## I79_007391 (ATP synthase subunit alpha, mitochondrial), Cricetulus griseus

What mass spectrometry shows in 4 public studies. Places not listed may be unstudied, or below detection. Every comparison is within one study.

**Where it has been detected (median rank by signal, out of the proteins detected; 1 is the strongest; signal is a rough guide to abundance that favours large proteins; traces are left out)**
- CHO-K1GS cells: rank 32 of 4700 (1 study)
- CHO-K1 cells: rank 140 of 4400 (3 studies, 120 to 1400)

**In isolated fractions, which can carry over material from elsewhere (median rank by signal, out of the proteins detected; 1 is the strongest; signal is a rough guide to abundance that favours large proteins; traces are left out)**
- CHO cells, subcellular fractions pooled: rank 330 of 4600 (1 study)